MARS1, Methionine--tRNA ligase, cytoplasmic, Bos taurus

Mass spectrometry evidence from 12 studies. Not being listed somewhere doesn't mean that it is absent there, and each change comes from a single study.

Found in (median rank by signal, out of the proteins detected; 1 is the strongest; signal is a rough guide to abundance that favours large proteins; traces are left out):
* 8-12 cell embryo: rank 380 of 1600 (1 study)
* kidney: rank 780 of 5200 (1 study)
* anterior pituitary: rank 700 of 3800 (1 study)
* 4-6 cell embryo: rank 520 of 1600 (1 study)
* rumen epithelium: rank 710 of 3000 (1 study)
* arcuate nucleus: rank 1000 of 4300 (1 study)
* endometrial epithelial cells: rank 660 of 1700 (1 study)
* granulosa cells: rank 1100 of 4100 (1 study)
* blastocyst: rank 820 of 2200 (2 studies, 600 to 1000)
* cumulus cells: rank 1200 of 2100 (1 study)
* myoblasts: rank 1700 of 4800 (1 study)
* submandibular gland: rank 1700 of 3100 (1 study)
* testis: rank 2400 of 4400 (1 study)